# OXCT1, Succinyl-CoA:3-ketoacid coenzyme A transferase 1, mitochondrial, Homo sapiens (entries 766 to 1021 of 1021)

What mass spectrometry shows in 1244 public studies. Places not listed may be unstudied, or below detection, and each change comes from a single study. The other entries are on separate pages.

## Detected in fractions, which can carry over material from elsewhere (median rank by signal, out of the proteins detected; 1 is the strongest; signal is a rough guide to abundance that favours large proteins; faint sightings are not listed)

- umbilical vein endothelial cells, mitochondria — no. 480 of 2900 (1 study)
- HEK293 cells, soluble fraction — no. 620 of 4300 (1 study)
- HEK293 cells, nucleus — no. 330 of 1200 (1 study)
- KM12L4a cells, culture medium — no. 500 of 2700 (1 study)
- middle frontal gyrus, membranes — no. 400 of 1700 (1 study)
- stomach, ultrafiltrate below 10 kDa — no. 400 of 1700 (1 study)
- RPMI 8226 cells, cell surface — no. 520 of 2900 (2 studies, 500 to 540)
- RKO cells, culture medium — no. 460 of 2200 (1 study)
- PC-3 cells, membranes — no. 680 of 4600 (1 study)
- substantia nigra pars compacta, neuromelanin granules — no. 350 of 1200 (1 study)
- HEK293F cells, microsomes — no. 610 of 3500 (1 study)
- HCC4018 cells, culture medium — no. 400 of 1500 (1 study)
- glioblastoma cells, mitochondria-associated membranes — no. 910 of 7500 (1 study)
- induced pluripotent stem cells, mitochondria-enriched membranes — no. 640 of 3300 (1 study)
- glomerulus, cellular fraction — no. 540 of 2300 (1 study)
- LNCaP cells, extracellular vesicles — no. 710 of 3800 (1 study)
- RS4;11 cells, cell surface — no. 600 of 2600 (1 study)
- K562 cells, NP-40-soluble fraction — no. 860 of 5400 (1 study)
- kidney tubulointerstitium, cellular fraction — no. 530 of 2000 (1 study)
- BEAS-2B cells, cytoplasm — no. 770 of 3800 (1 study)
- MOLM-13 cells, mitochondria — no. 580 of 2100 (1 study)
- HCT116 cells, nucleus — no. 820 of 4100 (2 studies, 620 to 1000)
- brain white matter, myelin — no. 870 of 4600 (1 study)
- HBEC34-KT cells, culture medium — no. 940 of 5000 (1 study)
- retinal pigment epithelium, mitochondria-enriched fraction — no. 870 of 4100 (1 study)
- umbilical vein endothelial cells, mitochondria (Homo sapiens with Acinetobacter baumannii) — no. 690 of 2600 (1 study)
- AMO-1 cells, cell surface — no. 780 of 3300 (3 studies, 380 to 850)
- hippocampus, RIPA buffer extract — no. 910 of 4200 (1 study)
- HEK293F cells, cytoplasm — no. 1100 of 5700 (1 study)
- K562 cells, lysosomes — no. 890 of 3700 (1 study)
- HEK293T cells, lysosomes — no. 770 of 2700 (1 study)
- Jurkat cells, extracellular vesicles — no. 1000 of 4600 (1 study)
- SW480 cells, culture medium — no. 1100 of 5100 (1 study)
- cancer-associated fibroblasts, culture medium — no. 960 of 4100 (1 study)
- vascular smooth muscle cells, extracellular vesicles — no. 960 of 3900 (1 study)
- fibroblasts, organelles — no. 1300 of 6700 (1 study)
- IMR-90 cells, insoluble fraction — no. 1400 of 7300 (1 study)
- iPSC-derived astrocytes, culture medium — no. 910 of 3100 (1 study)
- colorectal cancer cell lines, culture medium — no. 1100 of 4100 (1 study)
- 16HBE14o- cells, microvesicles — no. 1100 of 3800 (1 study)
- fibroblasts, organelles (Homo sapiens with Murine respirovirus) — no. 1500 of 6700 (1 study)
- HEK293 cells, nucleoplasm — no. 1100 of 3700 (2 studies, 1000 to 1200)
- kidney organoids, cellular fraction — no. 1200 of 4100 (1 study)
- cerebral cortex, microvessels — no. 1500 of 6100 (1 study)
- lung cancer cell lines, culture medium — no. 1200 of 4100 (1 study)
- BLaER1 cells, chromatin — no. 1300 of 4800 (1 study)
- foreskin fibroblasts, cytoplasm — no. 1600 of 5900 (1 study)
- fibroblasts, nucleus — no. 1700 of 6600 (1 study)
- fibroblasts, nucleus (Homo sapiens with Murine respirovirus) — no. 1800 of 6600 (1 study)
- IMR-90 cells, soluble fraction — no. 2100 of 7100 (1 study)

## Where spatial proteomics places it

- mitochondrion — U2OS cells, Flp-In 293 cells, MRC-5 cells, fibroblasts, HFFF2 cells, HEK293 cells, SGBS adipocytes, THP-1 cells, iNeurons, iPSC-CMs, CFBE41o- cells, A549 cells

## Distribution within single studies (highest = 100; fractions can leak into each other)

- prostate cancer cell lines 100, pleura cancer cell lines 95, bone cancer cell lines 70, urinary tract cancer cells 64, down to biliary tract cancer cell lines 9
- RERF-LC-KJ cells 100, ABC-1 cells 10
- HCC70 cells 100, HCC1937 cells 51, HCC1187 cells 36, BT-549 cells 35, down to SK-BR-3 cells 16
- BT-20 cells 100, MDA-MB-157 cells 90, HCC38 cells 66, HCC1143 cells 44, down to T47D cells 18
- HCC2157 cells 100, HCC1937 cells 82, HCC1599 cells 80, MDA-MB-453 cells 71, down to SUM185PE cells 36
- cortical neurons 100, neural progenitor cells 16, induced pluripotent stem cells 15
- Kupffer cells 100, liver sinusoidal endothelial cells 72, hepatic stellate cells 52
- RKO cells 100, induced pluripotent stem cells 45, HT-29 cells 10
- foreskin fibroblasts 100, embryonic stem cells 59, embryoid bodies 48
- RS4;11 cells cell surface 100, EBV B lymphoblastoid cells cell surface 89, SEM cells cell surface 71, REH cells cell surface 35, down to SUP-B15 cells cell surface 31
- HL-60 cells 100, PL-21 cells 86, PLB-985 cells 67, OCI-AML3 cells 63, down to ME-1 cells 2
- SK-MEL-1 cells 100, SK-MEL-3 cells 63, RPMI-7951 cells 61, A375 cells 57, down to SH-4 cells 2
- LC4-1 cells 100, Kasumi-9 cells 91, P30-OHKUBO cells 85, TMD5 cells 80, down to ALL-PO cells 19
- KYSE-270 cells 100, TT cells 39, SU.86.86 cells 37, COR-L24 cells 27
- foreskin fibroblasts 100, 2102Ep cells 13
- fractions of trophectoderm stem cells: nanovesicles 100, whole 44
- Jurkat cells 100, SK-N-AS cells 38, CAL-33 cells 26, HEK293T cells 21
- adipocytes 100, white adipose tissue 56, stromal vascular fraction 32
- RPE1 cells 100, U2OS cells 97, HCT116 cells 63, HEK293T cells 42
- SNU-182 cells 100, SNU-387 cells 61, PH5CH hepatocytes 57, HLE cells 26, down to Huh7 cells 11
- NCI-H1975 cells 100, Jurkat cells 98, LPS141 cells 83, BLM cells 66, down to MCF7 cells 13
- cancer-associated fibroblasts culture medium 100, lung cancer cell lines culture medium 86, colorectal cancer cell lines culture medium 75, pancreatic cancer cell lines culture medium 56
- HPAC cells 100, MIA PaCa-2 cells 87, SW1990 cells 40, PANC-1 cells 27, down to AsPC-1 cells 10
- LNCaP cells 100, Jurkat cells 65, RKO cells 55, GAMG cells 37, down to MCF7 cells 1
- SNU-182 cells 100, SNU-387 cells 60, PH5CH cells 57, PH5CM-LTb1 cells 52, down to Huh7 cells 11
- NCI-H23 cells culture medium 100, NCI-H1975 cells culture medium 69
- pancreatic stellate cells 100, PANC-1 and stellate cell co-culture 44, PANC-1 cells 37
- pancreatic stellate cells 100, PANC-1 and stellate cell co-culture 39, PANC-1 cells 35
- KURAMOCHI cells 100, CaOV3 cells 28, ES-2 cells 23, NIH:OVCAR-3 cells 23, down to IGROV1 cells 3
- fractions of neural stem cells: cytosol 100, whole 85, nucleus 20
- NOMO-1 cells 100, K562 cells 4, MOLM-16 cells 1
- MCF10A cells 100, BT-549 cells 42, MDA-MB-231 cells 6
- fractions of HEK293T cells: SEC61b-positive ER membrane vesicles 100, whole 63, microsomes 34
- fractions of MDA-MB-231 cells: motile vesicles 100, blebbisomes 41, large extracellular vesicles 19, small extracellular vesicles 9

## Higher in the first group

- sorted CD14++CD16- classical blood monocytes of adults; ARDS vs healthy control: 2.7-fold (n=4)
- human cerebral organoids derived from stem cells; day 120 vs day 0 of differentiation: 1.6-fold (n=4)
- cortical neurons differentiated from human induced pluripotent stem cells vs neural progenitor cells differentiated from human induced pluripotent stem cells; neurons vs neural progenitor cells: 6-fold (n=6)
- 10-week cortical organoids differentiated from human induced pluripotent stem cells vs human induced pluripotent stem cells (UCLiOO017-A-1 line); cortical organoids (IDMA medium) vs undifferentiated iPSCs: 4.5-fold (n=3)
- 10-week cortical organoids differentiated from human induced pluripotent stem cells vs human induced pluripotent stem cells (UCLiOO017-A-1 line); cortical organoids (BrainPhys medium) vs undifferentiated iPSCs: 10-fold (n=3)
- human neural stem cells differentiated in culture for 14 days vs human neural stem cells in culture; 14 days of differentiation (PBS) vs undifferentiated: 1.9-fold (n=3)
- human neocortex-derived neuroepithelial stem cell cultures; 90 days of differentiation vs undifferentiated stem cells: 1.7-fold (n=3)
- human neocortex-derived neuroepithelial stem cell cultures; 120 days of differentiation vs undifferentiated stem cells: 3-fold (n=2)
- adipocytes differentiated in culture from stromal vascular fraction cells of human subcutaneous adipose tissue; rosiglitazone vs solvent control: 2.1-fold (n=7)
- human EW-1 Ewing sarcoma cells with doxycycline-inducible EWSR1-FLI1 shRNA; doxycycline-induced EWSR1-FLI1 knockdown vs untreated: 1.8-fold (n=3)
- human GSC456 glioblastoma stem cells; YRDC knockdown vs control knockdown, both in high threonine medium: 1.5-fold (n=4)
- human HEK293 cells; MRPS27 knockout vs wild type: 1.7-fold (n=4)
- human HEK293 cells; MRPS31 knockout vs wild type: 1.6-fold (n=4)
- human HEK293 cells; MVO26630 (AEP inhibitor, 24 h) vs untreated: 1.8-fold (n=3)
- human HEK293 cells; ATP5F1B knockout vs wild type: 1.5-fold (n=3)
- human HL-60 acute myeloid leukemia cells; venetoclax-azacitidine resistant subline vs parental: 1.6-fold (n=4)
- human HMC3 microglial cells; narciclasine (24 h) vs DMSO: 2.1-fold (n=3)
- human HMC3 microglial cells; Torin2 (24 h) vs DMSO: 2-fold (n=3)
- human IMR-32 neuroblastoma cells stably transduced with shRNA lentivirus; PHLDA1 silencing vs control shRNA: 1.8-fold (n=5)
- human hiPSC-derived Ngn2-induced neurons vs human hiPSCs; Ngn2-induced neurons (18 days) vs hiPSCs: 4.2-fold (n=2)
- human iPSC-derived NGN2-induced glutamatergic neurons; differentiation time point 10 vs time point 1: 2.8-fold (n=2)
- H9 human embryonic stem cells differentiating into induced neurons by NGN2 induction; day 2 vs day 0 of neuronal differentiation: 1.4-fold (n=2)
- H9 human embryonic stem cells differentiating into induced neurons by NGN2 induction; day 4 vs day 0 of neuronal differentiation: 1.5-fold (n=2)
- H9 human embryonic stem cells differentiating into induced neurons by NGN2 induction; day 6 vs day 0 of neuronal differentiation: 1.5-fold (n=2)
- H9 human embryonic stem cells differentiating into induced neurons by NGN2 induction; day 8 vs day 0 of neuronal differentiation: 1.9-fold (n=2); this study has 4 more such comparisons
- human iPSC-derived NGN2-induced glial-free excitatory neurons (igNeurons) differentiated from iPSCs; 9 days of differentiation vs undifferentiated iPSCs: 2.8-fold (n=3)
- human iPSC-derived NGN2-induced glial-free excitatory neurons (igNeurons) differentiated from iPSCs; day 15 vs day 9 of differentiation: 1.6-fold (n=3)
- human iPSC-derived NGN2-induced glial-free excitatory neurons (igNeurons) differentiated from iPSCs; day 40 neurons vs undifferentiated iPSCs: 11-fold (n=3)
- human iPSC-derived cells carrying doxycycline-inducible NGN2, cultured feeder-free; day 7 of neuronal induction vs undifferentiated iPSCs: 2.1-fold (n=3)
- human iPSC-derived cells carrying doxycycline-inducible NGN2, cultured feeder-free; day 14 of neuronal induction vs undifferentiated iPSCs: 2.8-fold (n=3)
- small extracellular vesicles from the supernatant of human iPSC-derived astrocytes; JC polyomavirus infection (day 14) vs mock infection: 4.2-fold (n=4)
- small extracellular vesicles from the supernatant of human iPSC-derived astrocytes; JC polyomavirus infection (day 21) vs mock infection: 3-fold (n=4)
- small extracellular vesicles from the supernatant of human iPSC-derived astrocytes; JC polyomavirus infection (day 28) vs mock infection: 3.6-fold (n=4)
- human iPSC-derived cardiomyocytes; day 60 vs day 5 of maturation, wild type: 12-fold (n=3)
- human iPSC-derived cardiomyocytes; day 60 vs day 5 of maturation, cTnC D65A mutant: 5.7-fold (n=3)
- human KOLF2.1J iPSCs differentiated into neurons in culture; day 10 of neuronal differentiation vs undifferentiated iPSCs: 1.8-fold (n=5)
- human KOLF2.1J iPSCs differentiated into neurons in culture; day 14 of neuronal differentiation vs undifferentiated iPSCs: 2.1-fold (n=5)
- human KOLF2.1J iPSCs differentiated into neurons in culture; day 21 of neuronal differentiation vs undifferentiated iPSCs: 2.5-fold (n=5)
- human KOLF2.1J iPSCs differentiated into neurons in culture; day 28 of neuronal differentiation vs undifferentiated iPSCs: 3.1-fold (n=5)
- human NGN3-inducible iPSC-derived neurons (NGN3m line) differentiated in culture; day 5 vs day 0 of doxycycline-induced NGN3 differentiation: 1.6-fold (n=3)
- human K562 leukemia cells; CDS2 knockout vs control sgRNA: 1.6-fold (n=4)
- human K562 chronic myeloid leukemia cells and their imatinib-resistant derivative ImR; imatinib-resistant ImR vs parental K562, both drug-free: 1.7-fold (n=4)
- human LNCaP prostate cancer cells vs human RWPE-1 benign prostate epithelial cells; LNCaP prostate cancer cells vs benign RWPE-1 cells, both in MEM: 5.8-fold (n=3)
- human LNCaP cells; compound T (48 h) vs DMSO: 1.5-fold (n=3)
- early-stage non-small cell lung cancer tumours; large cell neuroendocrine carcinoma vs adenocarcinoma: 1.7-fold (n=10)
- human MCF-7 breast cancer cells FACS-sorted from 3D spheroids; co-culture with neural progenitor cells vs spheroids alone: 1.5-fold (n=4)
- human MCF7 breast cancer cells; long-term estrogen-deprived (LTED) vs parental, both serum-starved and unstimulated: 2.7-fold (n=3)
- human MCF7 breast cancer cells; tamoxifen-resistant (TAMR) vs parental, both serum-starved and unstimulated: 2.3-fold (n=3)
- human MCF7 breast cancer cells; long-term estrogen-deprived (LTED) cells in their own estrogen-free medium vs parental cells in normal medium: 2.8-fold (n=3)
- human MCF7 breast cancer cells; tamoxifen-resistant (TAMR) cells with 4-hydroxytamoxifen vs parental cells in normal medium: 2.2-fold (n=3)
- human MCF7 breast cancer cells; long-term estrogen deprivation vs parental regular medium: 3.2-fold (n=3)
- human MDA-MB-231 breast cancer cells; palbociclib (7 days) vs DMSO, in serum-containing medium: 1.8-fold (n=2)
- human MDA-MB-231 breast cancer cells; palbociclib (7 days) vs DMSO, serum-free medium for the last 24 h: 1.7-fold (n=3)
- serum-free culture medium of human MDA-MB-231 breast cancer cells; palbociclib (7 days) vs DMSO: 1.6-fold (n=3)
- human MDA-MB-231 breast cancer cells; actinomycin D (18 h) vs untreated: 1.5-fold (n=5)
- human MDA-MB-231 triple-negative breast cancer cells; radioresistant vs parental (radiosensitive): 1.7-fold (n=3)
- human MOLM-14 acute myeloid leukemia cells; 100 nM crenolanib vs DMSO control: 1.3-fold (n=3)
- human iPSC-derived patterned motor neurons; differentiation time point 10 vs time point 1: 2.5-fold (n=2)
- human PANC-1 pancreatic cancer cells; RMC-7977 (168 h) vs DMSO: 1.8-fold (n=3)
- human PaTu-8902 pancreatic cancer cells; 500 nM brequinar (7 days) vs DMSO: 1.8-fold (n=3)
- human PaTu-8902 pancreatic cancer cells; 5 uM brequinar (7 days) vs DMSO: 2.2-fold (n=3)
- human PaTu-8988T pancreatic cancer cells; 5 uM brequinar (24 h) vs DMSO: 1.3-fold (n=3)
- human PC-3 prostate cancer cells; long-term zinc treatment vs untreated: 1.7-fold (n=3)
- laser-microdissected cells from formalin-fixed prostate tissue of a patient with signet ring cell carcinoma; signet ring carcinoma cells vs non-cancerous epithelial cells: 1.8-fold (n=3)
- right ventricular myocardium of human hearts; HFrEF without right ventricular dysfunction vs non-failing donor hearts: 1.7-fold (n=10)
- right ventricular myocardium of human hearts; HFrEF with right ventricular dysfunction vs non-failing donor hearts: 1.6-fold (n=10)
- human SKOV3-IP1 ovarian cancer cells; 500 nM decitabine vs untreated: 1.7-fold (n=3)
- patient-derived SU-DIPGXIII diffuse midline glioma cells; FB23-2 (8 µM, 24 h) vs DMSO: 1.8-fold (n=3)
- human SW620 colorectal cancer cells; oxaliplatin vs untreated, both with OGT knockdown: 2.4-fold (n=3)
- human SW620 colorectal adenocarcinoma cells vs human SW480 colorectal adenocarcinoma cells; SW620 vs SW480 cells: 1.6-fold (n=3)
- intact dorsal forebrain-enriched telencephalic organoids grown from human H9 embryonic stem cells; day 60 vs day 40: 1.4-fold (n=3)
- PMA-differentiated human THP-1 macrophages; MVA infection (12 h) vs mock-infected (12 h): 1.6-fold (n=2)
- PMA-differentiated human THP-1 macrophages; MVA infection with cytosine arabinoside (12 h) vs mock-infected (12 h): 1.5-fold (n=2)
- human U-2 OS osteosarcoma cells; CPSF6 knockdown vs non-silencing control, both at 37 °C: 2-fold (n=4)
- human U-2 OS osteosarcoma cells; CPSF6 knockdown vs non-silencing control, both at 32 °C: 1.6-fold (n=4)
- human U-2 OS osteosarcoma cells; CPSF6 knockdown vs non-silencing control, both at 39 °C: 1.8-fold (n=4)
- chromatin fraction of human U2OS cells; H2O2 (60 min) vs untreated: 1.5-fold (n=4)
- human U937 promonocytic cells; DON vs untreated: 1.4-fold (n=3)
- human U937 promonocytic cells; DON plus prostratin vs untreated: 1.3-fold (n=3)
- tissue-engineered human veins; reconditioning with whole blood vs decellularized: 2.5-fold (n=15)

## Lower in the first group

- human A1847 ovarian cancer cells; dBET6-resistant vs parental: 1.9-fold (n=4)
- human A1847 ovarian cancer cells; thalidomide-degrader-resistant vs parental: 2-fold (n=4)
- extracellular vesicles isolated from human amniotic fluid; term vs second trimester gestation: 1.9-fold (n=6)
- angular gyrus of human brain, sarkosyl-insoluble fraction; Alzheimer's disease vs age-matched controls: 1.6-fold (n=44)
- primary B cells isolated from human peripheral blood and cultured; EBV infection (2 days) vs uninfected: 1.5-fold (n=3)
- surgically resected breast tissue from patients with triple-negative breast cancer; triple-negative breast tumor vs matched adjacent non-tumor tissue: 2-fold (n=9)
- human BT-549 breast cancer cells vs human MCF-10A breast epithelial cells; BT-549 triple-negative breast cancer cells vs non-tumorigenic MCF-10A cells: 2.3-fold (n=9)
- buccal mucosa tissue of human patients; oral squamous cell carcinoma vs normal-looking adjacent mucosa: quantified only in normal control (n=4)
- engineered cardiac microtissues from human embryonic stem cell-derived cardiomyocytes and fibroblasts; hESC-macrophage engraftment vs no macrophages, day 3: 1.6-fold (n=7)
- engineered cardiac microtissues from human embryonic stem cell-derived cardiomyocytes and fibroblasts; hESC-macrophage engraftment vs no macrophages, day 14: 1.8-fold (n=9)
- extracellular vesicles isolated from the interstitium of human colon tissue; colon tumour vs non-tumour mucosa: 2-fold (n=10)
- colon tissue of patients with metastatic colorectal cancer; primary colorectal carcinoma vs normal adjacent mucosa: 3.3-fold (n=4)
- colorectal adenocarcinoma tissue of colorectal cancer patients vs colonic mucosa of colorectal cancer patients; colorectal adenocarcinoma vs matched benign colonic mucosa: 1.9-fold (n=15)
- esophageal biopsies from people; active eosinophilic esophagitis vs controls without active disease: 1.6-fold (n=15)
- frontal cortex tissue homogenates from human donors; cerebral amyloid angiopathy vs non-demented controls (Braak 0-3): 1.6-fold (n=5)
- human Flp-In T-REx HEK293 cells inducibly expressing V5-FLAG-tagged GCase or empty vector; E326K GCase overexpression vs empty vector: 1.5-fold (n=2)
- human Flp-In T-REx HEK293 cells inducibly expressing V5-FLAG-tagged GCase or empty vector; L444P GCase overexpression vs empty vector: 1.8-fold (n=2)
- mitochondria isolated from human HEK293 cells; GTPBP8 knockout vs wild type: 2.1-fold (n=3)
- human HT-1080 fibrosarcoma cells; elesclomol with CuCl2 vs vehicle (DMSO): 1.5-fold (n=3)
- human hTERT RPE-1 retinal pigment epithelial cells; ionizing radiation-induced senescence vs proliferating cells: 1.5-fold (n=4)
- proliferative early-passage human IMR90 lung fibroblasts; Inflachromene (5 days) vs untreated: 1.6-fold (n=3)
- human induced pluripotent stem cells 201B7 vs human dermal fibroblasts HDF1388 in culture; iPSC 201B7 vs parental dermal fibroblasts: 1.9-fold (n=3)
- human Ff-I01 iPSCs differentiated into hepatocyte-like cells in 2D culture; day 4 of differentiation vs day 0 iPSCs: 2.2-fold (n=2)
- human Ff-I01 iPSCs differentiated into hepatocyte-like cells in 2D culture; day 21 of differentiation vs day 0 iPSCs: 2.5-fold (n=3)
- lysosomes isolated by Lyso-IP from human K562 CRISPRi cells (total lysosomal extract); MYLIP knockdown vs non-targeting control: 1.6-fold (n=3)
- human K562 cells; 10-fold excess cysteine vs complete medium (24 h): 1.5-fold (n=4)
- liver tissue of patients with metastatic colorectal cancer vs colon tissue of patients with metastatic colorectal cancer; liver metastasis vs normal adjacent colon mucosa: 4.2-fold (n=4)
- human LNCaP prostate cancer cells grown as 3D organoids in matrix; bicalutamide-resistant vs parental: 1.8-fold (n=4)
- human LNCaP prostate cancer cells grown as 3D organoids in matrix; apalutamide-resistant vs parental: 1.7-fold (n=4)
- surgically resected lung tissue from lung adenocarcinoma patients; lung adenocarcinoma vs matched adjacent normal lung: 1.9-fold (n=22)
- human MDA-MB-231 breast cancer cells; PLXNB2 siRNA knockdown vs control siRNA, both as clusters: 1.5-fold (n=3)
- human MDA-MB-231 triple-negative breast cancer cells; TR-57 (150 nM, 48 h) vs DMSO vehicle: 3.4-fold (n=11)
- human MDA-MB-231 breast cancer cells vs human MCF-10A breast epithelial cells; MDA-MB-231 triple-negative breast cancer cells vs non-tumorigenic MCF-10A cells: 17-fold (n=9)
- WHO grade I meningioma tumour tissue from patients; formalin-fixed paraffin-embedded vs fresh frozen preservation: 1.6-fold (n=8)
- human PC3 prostate cancer cells vs human RWPE-1 benign prostate epithelial cells; PC3 prostate cancer cells vs benign RWPE-1 cells, both in MEM: 1.9-fold (n=3)
- orthotopic tumours from human LNCaP prostate cancer cells grown in the prostate of male nude mice; castration-resistant LNCaP-AI vs hormone-naive LNCaP tumours: 2.3-fold (n=3)
- human induced pluripotent stem cell-derived retinal pigment epithelium monolayers; 48 h after enzymatic dissociation vs undissociated monolayer: 1.5-fold (n=3)
- sonicate fluid from arthroplasty components removed at revision surgery from people; periprosthetic joint infection vs non-infectious arthroplasty failure: 2.1-fold (n=24)
- visceral abdominal adipose tissue of adults; severe obesity vs non-obese controls: 1.6-fold (n=16)

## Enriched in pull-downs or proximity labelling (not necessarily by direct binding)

- anti-HA immunoprecipitates from human HEK293 Flp-In T-REx FAM136A knockout cells grown on glucose; HA-CCDC127 pull-down vs mock, both in FAM136A knockout cells: 2.1-fold (n=4)
- pull-downs of SFB-tagged proteins from human HEK293T cells; SFB-FAM134B pull-down vs SFB-empty pull-down, both with non-targeting siRNA: 2.1-fold (n=3)
- immunoprecipitates from human MV4-11 acute myeloid leukemia cells; anti-USP15 IP vs IgG IP, both after mitomycin C: 2.9-fold (n=3)

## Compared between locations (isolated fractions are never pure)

- Homo sapiens; embryonal carcinoma cells vs foreskin fibroblasts: 6.7-fold lower (n=3)
- Homo sapiens; primary adipocytes vs stromal vascular fraction: 3.1-fold higher (n=7)
- extracellular vesicles isolated by density gradient from postmortem brain tissue of individuals with Alzheimer's disease; density fraction 7 (mitochondria-enriched EVs) vs fraction 4 (endo-lysosomal-enriched EVs): 5.3-fold higher (n=8)
- extracellular vesicles isolated by density gradient from postmortem brain tissue of individuals with Alzheimer's disease; density fraction 8 vs fraction 1: 15-fold higher (n=5)
- archival FFPE triple-negative breast cancer tissue, laser-microdissected cellular neighborhoods; immune-enriched vs tumor-enriched cellular neighborhood: 2.5-fold lower (n=4)
- Homo sapiens CD4+ T cells; membrane/organelle fraction vs cytosol, resting cells: 4.3-fold higher (n=3)
- cortical brain tissue of healthy adult humans; isolated cerebral vessels vs bulk cortical tissue: 6-fold lower (n=4)
- Homo sapiens cultured cells; nucleus vs cytoplasm in mock-infected cells: 11-fold lower (n=4)
- Homo sapiens; cultured fibroblasts vs cultured keratinocytes: 3.3-fold lower (n=5)
- Homo sapiens; embryonic stem cells vs foreskin fibroblasts: quantified only in Fibroblasts (n=3)
- laser-microdissected epithelial cells from human fallopian tube lesions and high-grade serous carcinoma; FOXJ1-positive vs FOXJ1-negative epithelium: 1.8-fold lower (n=25)
- Homo sapiens; fibroblasts vs embryonic stem cells: 1.6-fold higher (n=3)
- laser-capture microdissected formalin-fixed lung tissue from humans; fibroblastic foci vs IPF alveoli: 3.1-fold higher (n=12)
- Homo sapiens; fibroblasts vs iPSCs: 1.4-fold higher (n=3)
- Homo sapiens; foreskin fibroblasts vs HS980 embryonic stem cells: 1.7-fold higher (n=3)
- Homo sapiens foreskin fibroblasts; nuclear vs cytoplasmic fraction, mock-infected: 2.9-fold lower (n=3)
- Homo sapiens plasma membrane; HBMEC/ciB vs hCMEC/D3 plasma membrane: 1.9-fold lower (n=3)
- Homo sapiens HEK293F cells; nuclear fraction vs cytoplasmic fraction: quantified only in cytoplasm input (n=4)
- human HEK293T cells expressing cleavable epitope-tagged REEP5; microsomes vs cell lysate: 3.6-fold lower (n=3)
- human HEK293T cells expressing cleavable epitope-tagged SEC61b; microsomes vs cell lysate: 1.8-fold lower (n=3)
- Homo sapiens; hepatic stellate cells vs hepatocytes: quantified only in Stellate cells (n=3)
- Homo sapiens; HepG2 cells vs PH5CH hepatocytes: 4.1-fold lower (n=3)
- Homo sapiens; HLE cells vs PH5CH hepatocytes: 2.2-fold lower (n=3)
- Homo sapiens; HT-29 cells vs iPSCs: 4.4-fold lower (n=3)
- Homo sapiens; hiPS cells vs HEK293 cells, both carrying inducible KRAB-dCas9: 4.5-fold higher (n=3)
- extracellular vesicles from conditioned medium of human Jurkat cells; 30,000 g pellet vs 10,000 g pellet: 4.6-fold lower (n=3)
- extracellular vesicles from conditioned medium of human Jurkat cells; 100,000 g pellet vs 10,000 g pellet: 17-fold lower (n=3)
- Homo sapiens; KURAMOCHI vs OVSAHO cells: 8.5-fold higher (n=6)
- Homo sapiens; KURAMOCHI vs NIHOVCAR3 cells: 4-fold higher (n=6)
- Homo sapiens; KURAMOCHI vs CAOV3 cells: 3.3-fold higher (n=6)
- laser-microdissected formalin-fixed paraffin-embedded lung sections from people with idiopathic pulmonary fibrosis; blood vessels vs alveoli: 6.8-fold higher (n=3)
- extracellular vesicles from human MDA-MB-231 breast cancer cells; MoVes vs small EVs: 12-fold higher (n=3)
- Homo sapiens; monocytes vs CD8+ T cells: 2-fold lower (n=4)
- human neural stem cells; nucleus vs whole cell input: 4.3-fold lower (n=4)
- human neural stem cells; nucleus vs cytosol: 5-fold lower (n=4)
- Homo sapiens; hSYN1::dTomato+ neurons vs SOX2::EGFP+ progenitors at day 40: 1.6-fold higher (n=3)
- Homo sapiens; hSYN1::dTomato+ neurons vs SOX2::EGFP+ progenitors at day 60: 1.5-fold higher (n=3)
- Homo sapiens; hSYN1::dTomato+ neurons vs SOX2::EGFP+ progenitors at day 90: 1.5-fold higher (n=3)
- Homo sapiens; ductal organoids vs exocrine tissue: 5.5-fold higher (n=2)
- Homo sapiens; islets vs exocrine tissue, non-pregnant: 3.6-fold higher (n=6)
- Homo sapiens; RKO cells vs iPSCs: 2.2-fold higher (n=3)
- Homo sapiens; tumor cell compartment vs stroma compartment, primary tumor: 5.3-fold higher (n=12)
- human SW480 colorectal cancer cells; small extracellular vesicles vs cell lysate: quantified only in SW480 lysate (n=3)
- human SW480 colorectal cancer cells; small membrane-bound remnants vs cell lysate: quantified only in SW480 lysate (n=3)
- Homo sapiens trophectoderm stem cells; extracellular vesicles vs whole cell lysate: 3.2-fold lower (n=6)
- Homo sapiens; whole adipose tissue vs stromal vascular fraction: 1.8-fold higher (n=7)
- laser-microdissected formalin-fixed post-mortem human brain tissue; white matter vs cortex in control brain: 1.9-fold lower (n=3)

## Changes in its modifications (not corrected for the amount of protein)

- K173 acetylation (P55809): human HAP1 cells; HDAC3 knockout with catalytically inactive HDAC3 vs wild type: 1.3-fold lower (n=3)
- S294 phosphorylation (P55809): human MIA PaCa-2 cells; 10% serum (10 min) vs untreated: 16-fold higher (n=4)